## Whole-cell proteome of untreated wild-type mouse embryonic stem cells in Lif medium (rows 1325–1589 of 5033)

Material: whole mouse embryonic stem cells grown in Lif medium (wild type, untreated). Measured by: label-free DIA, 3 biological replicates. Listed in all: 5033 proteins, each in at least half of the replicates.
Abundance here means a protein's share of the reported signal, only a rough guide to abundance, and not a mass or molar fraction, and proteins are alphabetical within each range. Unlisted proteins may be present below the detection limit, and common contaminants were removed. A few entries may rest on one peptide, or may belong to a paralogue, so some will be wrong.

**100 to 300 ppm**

| gene | accession | protein name |
| --- | --- | --- |
| Acat2 | Q8CAY6 | Acetyl-CoA acetyltransferase, cytosolic |
| Acsl4 | Q9QUJ7 | Long-chain-fatty-acid--CoA ligase 4 |
| Ago2 | Q8CJG0 | Protein argonaute-2 |
| Agps | Q8C0I1 | Alkyldihydroxyacetonephosphate synthase, peroxisomal |
| Ak1 | Q9R0Y5 | Adenylate kinase isoenzyme 1 |
| Anxa5 | P48036 | Annexin A5 |
| Ap3m1 | Q9JKC8 | AP-3 complex subunit mu-1 |
| Arf4 | P61750 | ADP-ribosylation factor 4 |
| Arid1a | A2BH40 | AT-rich interactive domain-containing protein 1A |
| Armc8 | Q9DBR3 | Armadillo repeat-containing protein 8 |
| Baz1b | Q9Z277 | Tyrosine-protein kinase BAZ1B |
| Bpnt1 | Q9Z0S1 | 3'(2'),5'-bisphosphate nucleotidase 1 |
| Brd4 | Q9ESU6 | Bromodomain-containing protein 4 |
| Btaf1 | E9QAE3 | B-TFIID TATA-box binding protein associated factor 1 |
| Ccdc43 | Q9CR29 | Coiled-coil domain-containing protein 43 |
| Ccdc6 | D3YZP9 | Coiled-coil domain-containing protein 6 |
| Chek1 | O35280 | Serine/threonine-protein kinase Chk1 |
| Copz1 | P61924 | Coatomer subunit zeta-1 |
| Cpsf2 | O35218 | Cleavage and polyadenylation specificity factor subunit 2 |
| Csnk2a1 | Q60737 | Casein kinase II subunit alpha |
| Cstf2 | Q8BIQ5 | Cleavage stimulation factor subunit 2 |
| Cycs | P62897 | Cytochrome c, somatic |
| Cyrib | Q921M7 | CYFIP-related Rac1 interactor B |
| Dars2 | Q8BIP0 | Aspartate--tRNA ligase, mitochondrial |
| Dcps | Q9DAR7 | m7GpppX diphosphatase |
| Diaph1 | O08808 | Protein diaphanous homolog 1 |
| Dnaaf5 | B9EJR8 | Dynein axonemal assembly factor 5 |
| Dnmt1 | P13864 | DNA (cytosine-5)-methyltransferase 1 |
| Dync1i2 | O88487 | Cytoplasmic dynein 1 intermediate chain 2 |
| Ebna1bp2 | Q9D903 | Probable rRNA-processing protein EBP2 |
| Ect2 | Q07139 | Protein ECT2 |
| Eef1e1 | Q9D1M4 | Eukaryotic translation elongation factor 1 epsilon-1 |
| Elp3 | Q9CZX0 | Elongator complex protein 3 |
| Endog | O08600 | Endonuclease G, mitochondrial |
| Epb41l2 | O70318 | Band 4.1-like protein 2 |
| Ercc3 | P49135 | General transcription and DNA repair factor IIH helicase/translocase subunit XPB |
| Ewsr1 | Q61545 | RNA-binding protein EWS |
| Exosc4 | Q921I9 | Exosome complex component RRP41 |
| Fam111a | Q9D2L9 | Serine protease FAM111A |
| Fbxl18 | E9PYR1 | F-box and leucine-rich repeat protein 18 |
| Fbxo15 | Q9QZN0 | F-box only protein 15 |
| Gdi1 | P50396 | Rab GDP dissociation inhibitor alpha |
| Get4 | Q9D1H7 | Golgi to ER traffic protein 4 homolog |
| Gpx4 | O70325 | Phospholipid hydroperoxide glutathione peroxidase GPX4 |
| Gsto1 | O09131 | Glutathione S-transferase omega-1 |
| H2bc21/H2bc26/H2bu2 | Q64524 | Histone H2B type 2-E |
| Hmmr | Q00547 | Hyaluronan mediated motility receptor |
| Hmox1 | P14901 | Heme oxygenase 1 |
| Hspbp1 | Q99P31 | Hsp70-binding protein 1 |
| Hyou1 | Q9JKR6 | Hypoxia up-regulated protein 1 |
| Ide | F6RPJ9 |  |
| Idh3b | Q91VA7 | Isocitrate dehydrogenase [NAD] subunit, mitochondrial |
| Idh3g | P70404 | Isocitrate dehydrogenase [NAD] subunit gamma 1, mitochondrial |
| Igf2r | Q07113 | Cation-independent mannose-6-phosphate receptor |
| Ik | Q9Z1M8 | Protein Red |
| Khdrbs1 | Q60749 | KH domain-containing, RNA-binding, signal transduction-associated protein 1 |
| Kifc5b | E9PUA5 | Kinesin-like protein |
| Knop1 | Q9Z2Q2 | Lysine-rich nucleolar protein 1 |
| Krr1 | Q8BGA5 | KRR1 small subunit processome component homolog |
| Lima1 | Q9ERG0 | LIM domain and actin-binding protein 1 |
| Lsm14a | Q8K2F8 | Protein LSM14 homolog A |
| Lss | Q8BLN5 | Lanosterol synthase |
| Lta4h | P24527 | Leukotriene A-4 hydrolase |
| Map2k1 | P31938 | Dual specificity mitogen-activated protein kinase kinase 1 |
| Memo1 | Q91VH6 | Protein MEMO1 |
| Mest | Q07646 | Mesoderm-specific transcript protein |
| Mrpl21 | Q9D1N9 | Large ribosomal subunit protein bL21m |
| Nap1l1 | P28656 | Nucleosome assembly protein 1-like 1 |
| Natd1 | Q9DBW3 | Protein NATD1 |
| Ndufs3 | Q9DCT2 | NADH dehydrogenase [ubiquinone] iron-sulfur protein 3, mitochondrial |
| Necap1 | Q9CR95 | Adaptin ear-binding coat-associated protein 1 |
| Niban2 | Q8R1F1 | Protein Niban 2 |
| Nid2 | O88322 | Nidogen-2 |
| Nono | Q99K48 | Non-POU domain-containing octamer-binding protein |
| Numa1 | E9Q7G0 | Nuclear mitotic apparatus protein 1 |
| Nup54 | Q8BTS4 | Nuclear pore complex protein Nup54 |
| Ostc | Q78XF5 | Oligosaccharyltransferase complex subunit OSTC |
| Otud6b | Q8K2H2 | Deubiquitinase OTUD6B |
| Pak1ip1 | Q9DCE5 | p21-activated protein kinase-interacting protein 1 |
| Pck2 | Q8BH04 | Phosphoenolpyruvate carboxykinase [GTP], mitochondrial |
| Pcm1 | Q9R0L6 | Pericentriolar material 1 protein |
| Pdcd5 | P56812 | Programmed cell death protein 5 |
| Pdhx | Q8BKZ9 | Pyruvate dehydrogenase protein X component, mitochondrial |
| Pdlim7 | Q3TJD7 | PDZ and LIM domain protein 7 |
| Pds5a | Q6A026 | Sister chromatid cohesion protein PDS5 homolog A |
| Pld3 | O35405 | 5'-3' exonuclease PLD3 |
| Pmm1 | O35621 | Phosphomannomutase 1 |
| Polr1d | P97304 | DNA-directed RNA polymerases I and III subunit RPAC2 |
| Pou5f1 | P20263 | POU domain, class 5, transcription factor 1 |
| Prpsap2 | Q8R574 | Phosphoribosyl pyrophosphate synthase-associated protein 2 |
| Psmc3ip | O35047 | Homologous-pairing protein 2 homolog |
| Psmf1 | Q8BHL8 | Proteasome inhibitor PI31 subunit |
| Rab1a | P62821 | Ras-related protein Rab-1A |
| Rab35 | Q6PHN9 | Ras-related protein Rab-35 |
| Rab5b | P61021 | Ras-related protein Rab-5B |
| Racgap1 | Q9WVM1 | Rac GTPase-activating protein 1 |
| Rars2 | Q3U186 | Probable arginine--tRNA ligase, mitochondrial |
| Rbm17 | Q8JZX4 | Splicing factor 45 |
| Rcor2 | Q8C796 | REST corepressor 2 |
| Rpl21 | O09167 | Large ribosomal subunit protein eL21 |
| Rrbp1 | Q99PL5 | Ribosome-binding protein 1 |
| Rrp1b | Q91YK2 | Ribosomal RNA processing protein 1 homolog B |
| Rsu1 | Q01730 | Ras suppressor protein 1 |
| Sec23b | Q9D662 | Protein transport protein Sec23B |
| Sf3a3 | Q9D554 | Splicing factor 3A subunit 3 |
| Slc25a51 | Q5HZI9 | Mitochondrial nicotinamide adenine dinucleotide transporter SLC25A51 |
| Slc7a3 | P70423 | Cationic amino acid transporter 3 |
| Srp9 | P49962 | Signal recognition particle 9 kDa protein |
| Stk24 | Q99KH8 | Serine/threonine-protein kinase 24 |
| Stub1 | Q9WUD1 | E3 ubiquitin-protein ligase CHIP |
| Stxbp1 | O08599 | Syntaxin-binding protein 1 |
| Sucla2 | Q9Z2I9 | Succinate--CoA ligase [ADP-forming] subunit beta, mitochondrial |
| Suclg1 | Q9WUM5 | Succinate--CoA ligase [ADP/GDP-forming] subunit alpha, mitochondrial |
| Surf4 | Q64310 | Surfeit locus protein 4 |
| Suz12 | Q80U70 | Polycomb protein Suz12 |
| Tmed10 | Q9D1D4 | Transmembrane emp24 domain-containing protein 10 |
| Trappc5 | Q9CQA1 | Trafficking protein particle complex subunit 5 |
| Ubap2 | Q91VX2 | Ubiquitin-associated protein 2 |
| Ube2c | Q9D1C1 | Ubiquitin-conjugating enzyme E2 C |
| Ufd1 | P70362 | Ubiquitin recognition factor in ER-associated degradation protein 1 |
| Ugdh | O70475 | UDP-glucose 6-dehydrogenase |
| Urod | P70697 | Uroporphyrinogen decarboxylase |
| Usp15 | Q8R5H1 | Ubiquitin carboxyl-terminal hydrolase 15 |
| Usp28 | Q5I043 | Ubiquitin carboxyl-terminal hydrolase 28 |
| Vat1 | Q62465 | Synaptic vesicle membrane protein VAT-1 homolog |
| Ybx3 | Q9JKB3 | Y-box-binding protein 3 |
| Znf219 | Q6IQX8 | Zinc finger protein 219 |
| Znf638 | Q61464 | Zinc finger protein 638 |
| Zwint | Q9CQU5 | Outer kinetochore KNL1 complex subunit ZWINT |

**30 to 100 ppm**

| gene | accession | description |
| --- | --- | --- |
| Actr1a | P61164 | Alpha-centractin |
| Actr2 | P61161 | Actin-related protein 2 |
| Afg3l1 | Q920A7 | Mitochondrial inner membrane m-AAA protease component AFG3L1 |
| Ahcyl1 | Q80SW1 | S-adenosylhomocysteine hydrolase-like protein 1 |
| Aifm1 | Q9Z0X1 | Apoptosis-inducing factor 1, mitochondrial |
| Aldh7a1 | Q9DBF1 | Alpha-aminoadipic semialdehyde dehydrogenase |
| Alyreffm1 | A0A087WNP0 | Aly/REF export factor family member 1 |
| Arglu1 | Q3UL36 | Arginine and glutamate-rich protein 1 |
| Ark2n | Q0VAW6 | Arkadia (RNF111) N-terminal like PKA signaling regulator 2N |
| Armc6 | Q8BNU0 | Armadillo repeat-containing protein 6 |
| Arpc2 | Q9CVB6 | Actin-related protein 2/3 complex subunit 2 |
| Arpc5l | Q9D898 | Actin-related protein 2/3 complex subunit 5-like protein |
| Atp13a1 | Q9EPE9 | Endoplasmic reticulum transmembrane helix translocase |
| Atp6v0d1 | P51863 | V-type proton ATPase subunit d 1 |
| Atp6v1a | P50516 | V-type proton ATPase catalytic subunit A |
| Atp6v1h | Q8BVE3 | V-type proton ATPase subunit H |
| Bdh1 | Q80XN0 | D-beta-hydroxybutyrate dehydrogenase, mitochondrial |
| Brd2 | Q7JJ13 | Bromodomain-containing protein 2 |
| Bud31 | Q6PGH1 | Protein BUD31 homolog |
| Cbx3 | P23198 | Chromobox protein homolog 3 |
| Cdc34 | Q8CFI2 | Ubiquitin-conjugating enzyme E2 R1 |
| Cdc40 | Q9DC48 | Pre-mRNA-processing factor 17 |
| Cfap20 | Q8BTU1 | Cilia- and flagella-associated protein 20 |
| Cirbp | P60824 | Cold-inducible RNA-binding protein |
| Clptm1 | Q8VBZ3 | Putative lipid scramblase CLPTM1 |
| Clpx | Q9JHS4 | ATP-dependent clpX-like chaperone, mitochondrial |
| Cope | O89079 | Coatomer subunit epsilon |
| Cpsf3 | Q9QXK7 | Cleavage and polyadenylation specificity factor subunit 3 |
| Crk | Q64010 | Adapter molecule crk |
| Crmp1 | P97427 | Dihydropyrimidinase-related protein 1 |
| Ctrl | Q9ER05 | Chymopasin |
| Dhx30 | Q99PU8 | ATP-dependent RNA helicase DHX30 |
| Dlat | Q8BMF4 | Dihydrolipoyllysine-residue acetyltransferase component of pyruvate dehydrogenase complex, mitochondrial |
| Echdc2 | Q3TLP5 | Enoyl-CoA hydratase domain-containing protein 2, mitochondrial |
| Evpl | Q9D952 | Envoplakin |
| F11r | O88792 | Junctional adhesion molecule A |
| Fam241b | Q9D882 | Protein FAM241B |
| Fnbp4 | Q6ZQ03 | Formin-binding protein 4 |
| Gga2 | Q6P5E6 | ADP-ribosylation factor-binding protein GGA2 |
| Gigyf2 | Q6Y7W8 | GRB10-interacting GYF protein 2 |
| Glyr1 | Q922P9 | Cytokine-like nuclear factor N-PAC |
| Gpd1l | Q3ULJ0 | Glycerol-3-phosphate dehydrogenase 1-like protein |
| H1f10 | Q80ZM5 | H1 histone family, member X |
| Hdgfl2 | Q3UMU9 | Hepatoma-derived growth factor-related protein 2 |
| Hint2 | Q9D0S9 | Adenosine 5'-monophosphoramidase HINT2 |
| Hnrnpll | Q921F4 | Heterogeneous nuclear ribonucleoprotein L-like |
| Idi1 | P58044 | Isopentenyl-diphosphate Delta-isomerase 1 |
| Igfbp2 | P47877 | Insulin-like growth factor-binding protein 2 |
| Ints11 | Q9CWS4 | Integrator complex subunit 11 |
| Ipo9 | Q91YE6 | Importin-9 |
| Itgb1 | P09055 | Integrin beta-1 |
| Jade1 | Q6ZPI0 | Protein Jade-1 |
| Kdm3a | Q6PCM1 | Lysine-specific demethylase 3A |
| Kif13b | A0A286YCV9 | Kinesin family member 13B |
| Kif22 | Q3V300 | Kinesin-like protein KIF22 |
| Lactb2 | Q99KR3 | Endoribonuclease LACTB2 |
| Lamc1 | P02468 | Laminin subunit gamma-1 |
| Lyz1 | P17897 | Lysozyme C-1 |
| Mak16 | Q8BGS0 | Protein MAK16 homolog |
| Map1s | Q8C052 | Microtubule-associated protein 1S |
| Marcksl1 | P28667 | MARCKS-related protein |
| Mdp1 | Q9D967 | Magnesium-dependent phosphatase 1 |
| Mettl9 | Q9EPL4 | Protein-L-histidine N-pros-methyltransferase |
| Mrps34 | Q9JIK9 | Small ribosomal subunit protein mS34 |
| Myo1b | P46735 | Unconventional myosin-Ib |
| Nae1 | Q8VBW6 | NEDD8-activating enzyme E1 regulatory subunit |
| Nap1l4 | Q78ZA7 | Nucleosome assembly protein 1-like 4 |
| Nfu1 | Q9QZ23 | NFU1 iron-sulfur cluster scaffold homolog, mitochondrial |
| Noc2l | Q9WV70 | Nucleolar complex protein 2 homolog |
| Nol11 | Q8BJW5 | Nucleolar protein 11 |
| Nxt2/Nxt1 | Q3UNA4 | NTF2-related export protein 2 |
| Orc1 | Q9Z1N2 | Origin recognition complex subunit 1 |
| Pals2 | Q9JLB0 | Protein PALS2 |
| Pdcd6ip | Q9WU78 | Programmed cell death 6-interacting protein |
| Pgrmc2 | Q80UU9 | Membrane-associated progesterone receptor component 2 |
| Phax | Q9JJT9 | Phosphorylated adapter RNA export protein |
| Plod3 | Q9R0E1 | Multifunctional procollagen lysine hydroxylase and glycosyltransferase LH3 |
| Pnpt1 | Q8K1R3 | Polyribonucleotide nucleotidyltransferase 1, mitochondrial |
| Pola2 | P33611 | DNA polymerase alpha subunit B |
| Ppig | A2AR02 | Peptidyl-prolyl cis-trans isomerase G |
| Preb | Q9WUQ2 | Guanine nucleotide-exchange factor SEC12 |
| Prpf31 | Q8CCF0 | U4/U6 small nuclear ribonucleoprotein Prp31 |
| Prpf4 | Q9DAW6 | U4/U6 small nuclear ribonucleoprotein Prp4 |
| Psmd9 | Q9CR00 | 26S proteasome non-ATPase regulatory subunit 9 |
| Psme4 | Q5SSW2 | Proteasome activator complex subunit 4 |
| Psmg1 | Q9JK23 | Proteasome assembly chaperone 1 |
| Psmg2 | Q9EST4 | Proteasome assembly chaperone 2 |
| Psph | Q99LS3 | Phosphoserine phosphatase |
| Pum1 | Q80U78 | Pumilio homolog 1 |
| Rab14 | Q91V41 | Ras-related protein Rab-14 |
| Rab9a | Q9R0M6 | Ras-related protein Rab-9A |
| Ramac | Q9CQY2 | RNA guanine-N7 methyltransferase activating subunit |
| Rbm12 | Q8R4X3 | RNA-binding protein 12 |
| Rbm27 | Q5SFM8 | RNA-binding protein 27 |
| Rcc1 | Q8VE37 | Regulator of chromosome condensation |
| Rnaseh2a | Q9CWY8 | Ribonuclease H2 subunit A |
| Rpl34 | Q9D1R9 | Large ribosomal subunit protein eL34 |
| Rpl39 | P62892 | Large ribosomal subunit protein eL39 |
| Rps6ka1 | P18653 | Ribosomal protein S6 kinase alpha-1 |
| Rps7 | P62082 | Small ribosomal subunit protein eS7 |
| Sap30bp | Q02614 | SAP30-binding protein |
| Sbno1 | Q689Z5 | Protein strawberry notch homolog 1 |
| Scrib | Q80U72 | Protein scribble homolog |
| Setd3 | Q91WC0 | Actin-histidine N-methyltransferase |
| Sfxn1 | Q99JR1 | Sideroflexin-1 |
| Slc25a11 | Q9CR62 | Mitochondrial 2-oxoglutarate/malate carrier protein |
| Smchd1 | Q6P5D8 | Structural maintenance of chromosomes flexible hinge domain-containing protein 1 |
| Sord | Q64442 | Sorbitol dehydrogenase |
| Srpra | Q9DBG7 | Signal recognition particle receptor subunit alpha |
| Stk4 | Q9JI11 | Serine/threonine-protein kinase 4 |
| Surf6 | P70279 | Surfeit locus protein 6 |
| Swi5 | Q8K3D3 | DNA repair protein SWI5 homolog |
| Tbl3 | Q8C4J7 | Transducin beta-like protein 3 |
| Tdrd12 | Q9CWU0 | Putative ATP-dependent RNA helicase TDRD12 |
| Tfg | Q9Z1A1 | TFG protein |
| Thg1l | Q9CY52 | Probable tRNA(His) guanylyltransferase |
| Thoc2 | B1AZI6 | THO complex subunit 2 |
| Thumpd3 | P97770 | tRNA (guanine(6)-N(2))-methyltransferase THUMP3 |
| Tm9sf2 | P58021 | Transmembrane 9 superfamily member 2 |
| Tpx2 | A2APB8 | Targeting protein for Xklp2 |
| Trappc11 | B2RXC1 | Trafficking protein particle complex subunit 11 |
| Tsr1 | Q5SWD9 | Pre-rRNA-processing protein TSR1 homolog |
| Tst | P52196 | Thiosulfate sulfurtransferase |
| Tubg1 | P83887 | Tubulin gamma-1 chain |
| Uba6 | Q8C7R4 | Ubiquitin-like modifier-activating enzyme 6 |
| Ube2a | Q9Z255 | Ubiquitin-conjugating enzyme E2 A |
| Ubr5 | Q80TP3 | E3 ubiquitin-protein ligase UBR5 |
| Ufl1 | Q8CCJ3 | E3 UFM1-protein ligase 1 |
| Uqcrb | Q9D855 | Cytochrome b-c1 complex subunit 7 |
| Usp48 | Q3V0C5 | Ubiquitin carboxyl-terminal hydrolase 48 |
| Vps13a | Q5H8C4 | Intermembrane lipid transfer protein VPS13A |
| Wasf2 | Q8BH43 | Actin-binding protein WASF2 |
| Wdr12 | Q9JJA4 | Ribosome biogenesis protein WDR12 |
| Wdr74 | Q8VCG3 | WD repeat-containing protein 74 |
| Xpo5 | Q924C1 | Exportin-5 |
| Yars2 | Q8BYL4 | Tyrosine--tRNA ligase, mitochondrial |